KLHL3, Kelch-like protein 3, Homo sapiens

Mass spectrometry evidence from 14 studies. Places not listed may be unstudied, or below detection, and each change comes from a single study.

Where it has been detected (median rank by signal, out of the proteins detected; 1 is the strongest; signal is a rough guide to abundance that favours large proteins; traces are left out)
• prefrontal cortex | rank 3400 of 8500 (1 study)
• myocardium | rank 3300 of 6000 (1 study)
• iPSC-derived dopaminergic neurons | rank 4600 of 8800 (1 study)
• retinal pigment epithelium | rank 4200 of 7100 (1 study)
• induced pluripotent stem cells | rank 5000 of 8800 (2 studies, 4900 to 5200)
• iPSC-derived retinal pigment epithelium | rank 5100 of 7600 (1 study)

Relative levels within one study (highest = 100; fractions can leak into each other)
• CCRF-SB cells 100, MOLT-3 cells 91, MOLT-16 cells 90, PF-382 cells 83, down to LC4-1 cells 26

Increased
• human iPSC-derived cells carrying doxycycline-inducible NGN2, cultured feeder-free; day 14 of neuronal induction vs undifferentiated iPSCs: 2.1× (n=3)
• human induced pluripotent stem cells 201B7 vs human dermal fibroblasts HDF1388 in culture; iPSC 201B7 vs parental dermal fibroblasts: quantified only in iPSC (n=3)
• human iPSC-derived cardiomyocytes; day 60 vs day 5 of maturation, cTnC D65A mutant: 7.3× (n=3)
• human KOLF2.1J iPSCs differentiated into neurons in culture; day 14 of neuronal differentiation vs undifferentiated iPSCs: 2.1× (n=5)
• human KOLF2.1J iPSCs differentiated into neurons in culture; day 21 of neuronal differentiation vs undifferentiated iPSCs: 2.6× (n=5)
• human KOLF2.1J iPSCs differentiated into neurons in culture; day 28 of neuronal differentiation vs undifferentiated iPSCs: 2.4× (n=5)

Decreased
• embryoid bodies differentiated from human HS980 embryonic stem cells vs human HS980 embryonic stem cells; embryoid body differentiation vs undifferentiated stem cells: 1.6× (n=3)
• human hiPSC-derived Ngn2-induced neurons vs human hiPSCs; Ngn2-induced neurons (18 days) vs hiPSCs: 2.2× (n=2)
• human KOLF2.1J iPSCs differentiated into neurons in culture; day 3 of neuronal differentiation vs undifferentiated iPSCs: 1.8× (n=5)
• human KOLF2.1J iPSCs differentiated into neurons in culture; day 7 of neuronal differentiation vs undifferentiated iPSCs: 2.5× (n=5)
• human induced pluripotent stem cell-derived retinal pigment epithelium monolayers; 12 h after enzymatic dissociation vs undissociated monolayer: 1.6× (n=3)
• human induced pluripotent stem cell-derived retinal pigment epithelium monolayers; 48 h after enzymatic dissociation vs undissociated monolayer: 2.3× (n=3)

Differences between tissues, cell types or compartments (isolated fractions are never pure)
• human neural stem cells; nucleus vs whole cell input: 1.9× higher (n=4)
• human neural stem cells; nucleus vs cytosol: 1.5× higher (n=4)

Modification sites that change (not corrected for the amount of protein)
• T206 and/or S208 phosphorylation (Q9UH77): human RPE-1 retinal pigment epithelial cells; DYRK1A(WT)-SFB overexpression vs parental: 1.7× lower (n=4)